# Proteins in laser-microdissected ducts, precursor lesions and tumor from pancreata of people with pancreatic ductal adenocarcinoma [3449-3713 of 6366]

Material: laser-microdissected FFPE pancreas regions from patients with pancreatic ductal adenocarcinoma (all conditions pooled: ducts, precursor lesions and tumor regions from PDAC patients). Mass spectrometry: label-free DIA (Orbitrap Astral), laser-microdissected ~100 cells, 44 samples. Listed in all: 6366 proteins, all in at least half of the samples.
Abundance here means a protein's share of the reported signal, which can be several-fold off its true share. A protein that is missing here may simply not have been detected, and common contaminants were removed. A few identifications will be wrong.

| gene | protein | share (ppm) | found in |
| --- | --- | --- | --- |
| HEATR1 | HEAT repeat-containing protein 1 | 30 | 44/44 |
| RRAS2 | Ras-related protein R-Ras2 | 30 | 43/44 |
| LPCAT1 | Lysophosphatidylcholine acyltransferase 1 | 30 | 44/44 |
| NRBP1 | Nuclear receptor-binding protein | 30 | 43/44 |
| METAP1 | Methionine aminopeptidase 1 | 30 | 44/44 |
| MRC2 | C-type mannose receptor 2 | 30 | 31/44 |
| TOR1AIP2 | Torsin-1A-interacting protein 2 | 30 | 43/44 |
| DNMT1 | DNA (cytosine-5)-methyltransferase 1 | 30 | 43/44 |
| ERAP2 | Endoplasmic reticulum aminopeptidase 2 | 30 | 30/44 |
| EPHA2 | Ephrin type-A receptor 2 | 30 | 39/44 |
| TYK2 | Non-receptor tyrosine-protein kinase TYK2 | 30 | 39/44 |
| PTPRA | Receptor-type tyrosine-protein phosphatase alpha | 30 | 42/44 |
| RPP30 | Ribonuclease P protein subunit p30 | 30 | 43/44 |
| ACTR1B | Beta-centractin | 30 | 44/44 |
| GTPBP1 | GTP-binding protein 1 | 30 | 44/44 |
| PUS1 | Pseudouridylate synthase 1 homolog | 30 | 43/44 |
| GALT | Galactose-1-phosphate uridylyltransferase | 30 | 34/44 |
| RBBP5 | Retinoblastoma-binding protein 5 | 30 | 42/44 |
| RRM2B | Ribonucleoside-diphosphate reductase subunit M2 B | 30 | 44/44 |
| PSMG2 | Proteasome assembly chaperone 2 | 30 | 40/44 |
| C1R | Complement C1r subcomponent | 30 | 34/44 |
| GTF2B | Transcription initiation factor IIB | 30 | 43/44 |
| BCKDK | Branched-chain alpha-ketoacid dehydrogenase kinase | 30 | 42/44 |
| TSPAN15 | Tetraspanin-15 | 30 | 29/44 |
| STX18 | Syntaxin-18 | 30 | 41/44 |
| FYCO1 | FYVE and coiled-coil domain-containing protein 1 | 30 | 43/44 |
| RPS15 | Small ribosomal subunit protein uS19 | 30 | 36/44 |
| HERC4 | Probable E3 ubiquitin-protein ligase HERC4 | 30 | 42/44 |
| IRF3 | Interferon regulatory factor 3 | 30 | 41/44 |
| SEC14L1 | SEC14-like protein 1 | 30 | 41/44 |
| KHDRBS3 | KH domain-containing, RNA-binding, signal transduction-associated protein 3 | 30 | 36/44 |
| PDK3 | [Pyruvate dehydrogenase (acetyl-transferring)] kinase isozyme 3, mitochondrial | 30 | 35/44 |
| P3H2 | Prolyl 3-hydroxylase 2 | 30 | 29/44 |
| LRRFIP2 | Leucine-rich repeat flightless-interacting protein 2 | 30 | 41/44 |
| RPRD1A | Regulation of nuclear pre-mRNA domain-containing protein 1A | 30 | 44/44 |
| CIAO2B | Cytosolic iron-sulfur assembly component 2B | 30 | 40/44 |
| AP1S3 | AP-1 complex subunit sigma-3 | 30 | 33/44 |
| TTC38 | Tetratricopeptide repeat protein 38 | 30 | 43/44 |
| GCDH | Glutaryl-CoA dehydrogenase, mitochondrial | 30 | 41/44 |
| MRPL2 | Large ribosomal subunit protein uL2m | 30 | 37/44 |
| PPHLN1 | Periphilin-1 | 30 | 42/44 |
| MICOS13 | MICOS complex subunit MIC13 | 30 | 37/44 |
| SMARCA4 | SWI/SNF-related matrix-associated actin-dependent regulator of chromatin subfamily A member 4 | 30 | 43/44 |
| WDR48 | WD repeat-containing protein 48 | 30 | 42/44 |
| CYBC1 | Cytochrome b-245 chaperone 1 | 30 | 37/44 |
| OSBPL9 | Oxysterol-binding protein-related protein 9 | 29 | 41/44 |
| LPCAT4 | Lysophospholipid acyltransferase LPCAT4 | 29 | 42/44 |
| TRABD | TraB domain-containing protein | 29 | 32/44 |
| VPS33B | Vacuolar protein sorting-associated protein 33B | 29 | 43/44 |
| CNN1 | Calponin-1 | 29 | 28/44 |
| MSMO1 | Methylsterol monooxygenase 1 | 29 | 43/44 |
| CNOT9 | CCR4-NOT transcription complex subunit 9 | 29 | 43/44 |
| VWA8 | von Willebrand factor A domain-containing protein 8 | 29 | 43/44 |
| GPC6 | Glypican-6 | 29 | 25/44 |
| PLEKHM2 | Pleckstrin homology domain-containing family M member 2 | 29 | 22/44 |
| GATAD2B | Transcriptional repressor p66-beta | 29 | 40/44 |
| RCL1 | RNA 3'-terminal phosphate cyclase-like protein | 29 | 41/44 |
| VCPIP1 | Deubiquitinating protein VCPIP1 | 29 | 44/44 |
| VPS51 | Vacuolar protein sorting-associated protein 51 homolog | 29 | 43/44 |
| FYTTD1 | UAP56-interacting factor | 29 | 43/44 |
| COMMD9 | COMM domain-containing protein 9 | 29 | 44/44 |
| NAA50 | N-alpha-acetyltransferase 50 | 29 | 42/44 |
| CTR9 | RNA polymerase-associated protein CTR9 homolog | 29 | 42/44 |
| RNF14 | E3 ubiquitin-protein ligase RNF14 | 29 | 43/44 |
| SIGLEC1 | Sialoadhesin | 29 | 37/44 |
| ATG16L1 | Autophagy-related protein 16-1 | 29 | 42/44 |
| DNAJC17 | DnaJ homolog subfamily C member 17 | 29 | 42/44 |
| EIF3M | Eukaryotic translation initiation factor 3 subunit M | 29 | 37/44 |
| MMP28 | Matrix metalloproteinase-28 | 29 | 27/44 |
| POLB | DNA polymerase beta | 29 | 39/44 |
| TMCC1 | Transmembrane and coiled-coil domains protein 1 | 29 | 40/44 |
| SLC7A5 | Large neutral amino acids transporter small subunit 1 | 29 | 42/44 |
| SCAF4 | SR-related and CTD-associated factor 4 | 29 | 44/44 |
| VIPAS39 | Spermatogenesis-defective protein 39 homolog | 29 | 43/44 |
| DHX38 | Pre-mRNA-splicing factor ATP-dependent RNA helicase PRP16 | 29 | 43/44 |
| MRPS15 | Small ribosomal subunit protein uS15m | 29 | 39/44 |
| ARMT1 | Damage-control phosphatase ARMT1 | 29 | 44/44 |
| MAD2L1 | Mitotic spindle assembly checkpoint protein MAD2A | 29 | 40/44 |
| TJAP1 | Tight junction-associated protein 1 | 29 | 28/44 |
| ACAP2 | Arf-GAP with coiled-coil, ANK repeat and PH domain-containing protein 2 | 29 | 42/44 |
| CTSV | Cathepsin L2 | 29 | 40/44 |
| BIRC6 | Dual E2 ubiquitin-conjugating enzyme/E3 ubiquitin-protein ligase BIRC6 | 29 | 44/44 |
| PUM1 | Pumilio homolog 1 | 29 | 40/44 |
| SRA1 | Steroid receptor RNA activator 1 | 29 | 40/44 |
| TFIP11 | Tuftelin-interacting protein 11 | 29 | 43/44 |
| GOLGA4 | Golgin subfamily A member 4 | 29 | 41/44 |
| RNF2 | E3 ubiquitin-protein ligase RING2 | 29 | 43/44 |
| SLC12A9 | Solute carrier family 12 member 9 | 29 | 42/44 |
| HOMER2 | Homer protein homolog 2 | 29 | 35/44 |
| MORC2 | ATPase MORC2 | 29 | 44/44 |
| SYNPO | Synaptopodin | 29 | 43/44 |
| LRATD2 | Protein LRATD2 | 29 | 32/44 |
| PCDHGC3 | Protocadherin gamma-C3 | 29 | 28/44 |
| CPA4 | Carboxypeptidase A4 | 29 | 41/44 |
| NDRG3 | Protein NDRG3 | 29 | 39/44 |
| CGGBP1 | CGG triplet repeat-binding protein 1 | 29 | 44/44 |
| TPD52L1 | Tumor protein D53 | 29 | 32/44 |
| BCL2L13 | Bcl-2-like protein 13 | 29 | 43/44 |
| MCEE | Methylmalonyl-CoA epimerase, mitochondrial | 29 | 35/44 |
| DIAPH2 | Protein diaphanous homolog 2 | 29 | 43/44 |
| LZIC | Protein LZIC | 29 | 41/44 |
| BCAR1 | Breast cancer anti-estrogen resistance protein 1 | 29 | 43/44 |
| GPR89A/GPR89B | Golgi pH regulator A | 29 | 37/44 |
| FNBP4 | Formin-binding protein 4 | 29 | 40/44 |
| STK38 | Serine/threonine-protein kinase 38 | 29 | 40/44 |
| GLTP | Glycolipid transfer protein | 29 | 44/44 |
| PTDSS2 | Phosphatidylserine synthase 2 | 29 | 40/44 |
| YAP1 | Transcriptional coactivator YAP1 | 29 | 43/44 |
| STRIP1 | Striatin-interacting protein 1 | 29 | 41/44 |
| CD46 | Membrane cofactor protein | 29 | 38/44 |
| SERPINE1 | Plasminogen activator inhibitor 1 | 29 | 26/44 |
| RFX1 | MHC class II regulatory factor RFX1 | 29 | 41/44 |
| PGGT1B | Geranylgeranyl transferase type-1 subunit beta | 29 | 39/44 |
| CFH | Complement factor H | 29 | 40/44 |
| SCAP | Sterol regulatory element-binding protein cleavage-activating protein | 29 | 40/44 |
| UFSP2 | Ufm1-specific protease 2 | 29 | 42/44 |
| DNM1 | Dynamin-1 | 29 | 42/44 |
| DAG1 | Dystroglycan 1 | 29 | 36/44 |
| NFIB | Nuclear factor 1 B-type | 29 | 38/44 |
| UBE2O | (E3-independent) E2 ubiquitin-conjugating enzyme | 29 | 38/44 |
| TBC1D17 | TBC1 domain family member 17 | 29 | 42/44 |
| COBLL1 | Cordon-bleu protein-like 1 | 29 | 35/44 |
| CSNK1D | Casein kinase I isoform delta | 29 | 44/44 |
| GNAI1 | Guanine nucleotide-binding protein G(i) subunit alpha-1 | 29 | 41/44 |
| CLUH | Clustered mitochondria protein homolog | 29 | 43/44 |
| MRPL21 | Large ribosomal subunit protein bL21m | 29 | 43/44 |
| TOM1L1 | TOM1-like protein 1 | 29 | 34/44 |
| GLIPR2 | Golgi-associated plant pathogenesis-related protein 1 | 29 | 40/44 |
| PKP1 | Plakophilin-1 | 29 | 31/44 |
| TUBGCP3 | Gamma-tubulin complex component 3 | 28 | 44/44 |
| CMTR1 | Cap-specific mRNA (nucleoside-2'-O-)-methyltransferase 1 | 28 | 42/44 |
| STX8 | Syntaxin-8 | 28 | 43/44 |
| MT-ND4 | NADH-ubiquinone oxidoreductase chain 4 | 28 | 43/44 |
| NSMCE4A | Non-structural maintenance of chromosomes element 4 homolog A | 28 | 37/44 |
| TP53I11 | Tumor protein p53-inducible protein 11 | 28 | 35/44 |
| BUD31 | Protein BUD31 homolog | 28 | 43/44 |
| PRPF38A | Pre-mRNA-splicing factor 38A | 28 | 43/44 |
| TCEA3 | Transcription elongation factor A protein 3 | 28 | 31/44 |
| MINPP1 | Multiple inositol polyphosphate phosphatase 1 | 28 | 42/44 |
| HBS1L | HBS1-like protein | 28 | 44/44 |
| SAMD9 | Sterile alpha motif domain-containing protein 9 | 28 | 44/44 |
| TNXB | Tenascin-X | 28 | 40/44 |
| NHLRC2 | NHL repeat-containing protein 2 | 28 | 43/44 |
| SBF1 | Myotubularin-related protein 5 | 28 | 41/44 |
| DLG3 | Disks large homolog 3 | 28 | 37/44 |
| TRNT1 | CCA tRNA nucleotidyltransferase 1, mitochondrial | 28 | 42/44 |
| ETFDH | Electron transfer flavoprotein-ubiquinone oxidoreductase, mitochondrial | 28 | 42/44 |
| TOMM22 | Mitochondrial import receptor subunit TOM22 homolog | 28 | 43/44 |
| PABIR1 | PPP2R1A-PPP2R2A-interacting phosphatase regulator 1 | 28 | 42/44 |
| OCRL | Inositol polyphosphate 5-phosphatase OCRL | 28 | 43/44 |
| BDH1 | D-beta-hydroxybutyrate dehydrogenase, mitochondrial | 28 | 27/44 |
| APP | Amyloid-beta precursor protein | 28 | 40/44 |
| FAM91A1 | Protein FAM91A1 | 28 | 43/44 |
| NME7 | Nucleoside diphosphate kinase homolog 7 | 28 | 40/44 |
| INTS7 | Integrator complex subunit 7 | 28 | 38/44 |
| PCBD2 | Pterin-4-alpha-carbinolamine dehydratase 2 | 28 | 39/44 |
| RXRB | Retinoic acid receptor RXR-beta | 28 | 42/44 |
| CD81 | CD81 antigen | 28 | 38/44 |
| MMAB | Corrinoid adenosyltransferase MMAB | 28 | 36/44 |
| PDE4DIP | Myomegalin | 28 | 41/44 |
| FRMD4B | FERM domain-containing protein 4B | 28 | 30/44 |
| MNDA | Myeloid cell nuclear differentiation antigen | 28 | 35/44 |
| C19orf25 | UPF0449 protein C19orf25 | 28 | 43/44 |
| WDR91 | WD repeat-containing protein 91 | 28 | 41/44 |
| ECI2 | Enoyl-CoA delta isomerase 2 | 28 | 40/44 |
| XDH | Xanthine dehydrogenase/oxidase | 28 | 36/44 |
| HDHD2 | Haloacid dehalogenase-like hydrolase domain-containing protein 2 | 28 | 41/44 |
| SYK | Tyrosine-protein kinase SYK | 28 | 34/44 |
| LSM12 | Protein LSM12 | 28 | 41/44 |
| VPS39 | Vam6/Vps39-like protein | 28 | 43/44 |
| SMTN | Smoothelin | 28 | 43/44 |
| MRPS24 | Small ribosomal subunit protein uS3m | 28 | 38/44 |
| MAP4K4 | Mitogen-activated protein kinase kinase kinase kinase 4 | 28 | 39/44 |
| NUBPL | Iron-sulfur cluster transfer protein NUBPL | 28 | 32/44 |
| METTL14 | N(6)-adenosine-methyltransferase non-catalytic subunit METTL14 | 28 | 39/44 |
| IMP3 | U3 small nucleolar ribonucleoprotein protein IMP3 | 28 | 40/44 |
| RALGAPA2 | Ral GTPase-activating protein subunit alpha-2 | 28 | 38/44 |
| RALGAPB | Ral GTPase-activating protein subunit beta | 28 | 41/44 |
| LARS2 | Leucine--tRNA ligase, mitochondrial | 28 | 43/44 |
| UTP14A | U3 small nucleolar RNA-associated protein 14 homolog A | 28 | 43/44 |
| GIT2 | ARF GTPase-activating protein GIT2 | 28 | 42/44 |
| SMC2 | Structural maintenance of chromosomes protein 2 | 28 | 36/44 |
| EML1 | Echinoderm microtubule-associated protein-like 1 | 28 | 35/44 |
| TRMT5 | tRNA (guanine(37)-N(1))-methyltransferase | 28 | 36/44 |
| MSH3 | DNA mismatch repair protein Msh3 | 28 | 42/44 |
| GLA | Alpha-galactosidase A | 28 | 43/44 |
| PRXL2B | Prostamide/prostaglandin F synthase | 28 | 34/44 |
| HECTD1 | E3 ubiquitin-protein ligase HECTD1 | 28 | 44/44 |
| IGHV3-49 | Immunoglobulin heavy variable 3-49 | 28 | 34/44 |
| PARD6B | Partitioning defective 6 homolog beta | 28 | 36/44 |
| ALG9 | Alpha-1,2-mannosyltransferase ALG9 | 28 | 41/44 |
| ADAM17 | Disintegrin and metalloproteinase domain-containing protein 17 | 28 | 40/44 |
| INPPL1 | Phosphatidylinositol 3,4,5-trisphosphate 5-phosphatase 2 | 28 | 43/44 |
| SELENOS | Selenoprotein S | 28 | 41/44 |
| EMC4 | ER membrane protein complex subunit 4 | 28 | 38/44 |
| NPC1 | NPC intracellular cholesterol transporter 1 | 28 | 40/44 |
| CLASP2 | CLIP-associating protein 2 | 28 | 41/44 |
| SORT1 | Sortilin | 27 | 34/44 |
| VIRMA | Protein virilizer homolog | 27 | 44/44 |
| HSD11B2 | 11-beta-hydroxysteroid dehydrogenase type 2 | 27 | 22/44 |
| PXDN | Peroxidasin homolog | 27 | 35/44 |
| MAP2K6 | Dual specificity mitogen-activated protein kinase kinase 6 | 27 | 34/44 |
| PPIL2 | RING-type E3 ubiquitin-protein ligase PPIL2 | 27 | 39/44 |
| GALNS | N-acetylgalactosamine-6-sulfatase | 27 | 41/44 |
| NOL3 | Nucleolar protein 3 | 27 | 34/44 |
| ELOA | Elongin-A | 27 | 39/44 |
| CST6 | Cystatin-M | 27 | 39/44 |
| DNAJC2 | DnaJ homolog subfamily C member 2 | 27 | 41/44 |
| NRP1 | Neuropilin-1 | 27 | 37/44 |
| GGA1 | ADP-ribosylation factor-binding protein GGA1 | 27 | 43/44 |
| MAN1A2 | Mannosyl-oligosaccharide 1,2-alpha-mannosidase IB | 27 | 41/44 |
| MX2 | Interferon-induced GTP-binding protein Mx2 | 27 | 37/44 |
| ENTPD1 | Ectonucleoside triphosphate diphosphohydrolase 1 | 27 | 28/44 |
| ARID1B | AT-rich interactive domain-containing protein 1B | 27 | 42/44 |
| PUM3 | Pumilio homolog 3 | 27 | 43/44 |
| DDX56 | Probable ATP-dependent RNA helicase DDX56 | 27 | 41/44 |
| ARHGAP21 | Rho GTPase-activating protein 21 | 27 | 38/44 |
| RAB12 | Ras-related protein Rab-12 | 27 | 40/44 |
| MLYCD | Malonyl-CoA decarboxylase, mitochondrial | 27 | 35/44 |
| ERLEC1 | Endoplasmic reticulum lectin 1 | 27 | 40/44 |
| EHHADH | Peroxisomal bifunctional enzyme | 27 | 39/44 |
| CLDN3 | Claudin-3 | 27 | 26/44 |
| MRPL54 | Large ribosomal subunit protein mL54 | 27 | 35/44 |
| EXOC6B | Exocyst complex component 6B | 27 | 41/44 |
| HIF1AN | Hypoxia-inducible factor 1-alpha inhibitor | 27 | 35/44 |
| PAWR | PRKC apoptosis WT1 regulator protein | 27 | 43/44 |
| AFG2A | ATPase family gene 2 protein homolog A | 27 | 41/44 |
| MRPL20 | Large ribosomal subunit protein bL20m | 27 | 40/44 |
| AHR | Aryl hydrocarbon receptor | 27 | 37/44 |
| ARAF | Serine/threonine-protein kinase A-Raf | 27 | 44/44 |
| POP7 | Ribonuclease P protein subunit p20 | 27 | 39/44 |
| PCSK1N | ProSAAS | 27 | 27/44 |
| NELFCD | Negative elongation factor C/D | 27 | 44/44 |
| LYRM4 | LYR motif-containing protein 4 | 27 | 38/44 |
| RTKN | Rhotekin | 27 | 37/44 |
| MLF2 | Myeloid leukemia factor 2 | 27 | 40/44 |
| TRMT1 | tRNA (guanine(26)-N(2))-dimethyltransferase | 27 | 42/44 |
| EXOSC7 | Exosome complex component RRP42 | 27 | 41/44 |
| CSRP2 | Cysteine and glycine-rich protein 2 | 27 | 37/44 |
| SLC44A1 | Choline transporter-like protein 1 | 27 | 42/44 |
| VWF | von Willebrand factor | 27 | 30/44 |
| CHD1L | Chromodomain-helicase-DNA-binding protein 1-like | 27 | 43/44 |
| CTPS2 | CTP synthase 2 | 27 | 43/44 |
| POM121C | Nuclear envelope pore membrane protein POM 121C | 27 | 42/44 |
| NTMT1 | N-terminal Xaa-Pro-Lys N-methyltransferase 1 | 27 | 38/44 |
| PPWD1 | Peptidylprolyl isomerase domain and WD repeat-containing protein 1 | 27 | 42/44 |
| RPRD2 | Regulation of nuclear pre-mRNA domain-containing protein 2 | 27 | 40/44 |
| CAAP1 | Caspase activity and apoptosis inhibitor 1 | 27 | 32/44 |
| BYSL | Bystin | 27 | 42/44 |
| TMLHE | Trimethyllysine dioxygenase, mitochondrial | 27 | 41/44 |
| BAG5 | BAG family molecular chaperone regulator 5 | 27 | 41/44 |
| NRDC | Nardilysin | 27 | 40/44 |
| NUDT3 | Diphosphoinositol polyphosphate phosphohydrolase 1 | 27 | 42/44 |
| GSPT2 | Eukaryotic peptide chain release factor GTP-binding subunit ERF3B | 27 | 42/44 |
| MFN1 | Mitofusin-1 | 27 | 44/44 |
| NQO2 | Ribosyldihydronicotinamide dehydrogenase [quinone] | 27 | 39/44 |
| DDX41 | Probable ATP-dependent RNA helicase DDX41 | 27 | 44/44 |
| PAXBP1 | PAX3- and PAX7-binding protein 1 | 27 | 38/44 |
| CNTRL | Centriolin | 27 | 30/44 |
| DHX29 | ATP-dependent RNA helicase DHX29 | 27 | 44/44 |
| TAPT1 | Transmembrane anterior posterior transformation protein 1 homolog | 27 | 37/44 |
| RBPMS | RNA-binding protein with multiple splicing | 27 | 39/44 |
| GPR108 | Protein GPR108 | 27 | 40/44 |
| ARSA | Arylsulfatase A | 27 | 44/44 |
| STBD1 | Starch-binding domain-containing protein 1 | 27 | 35/44 |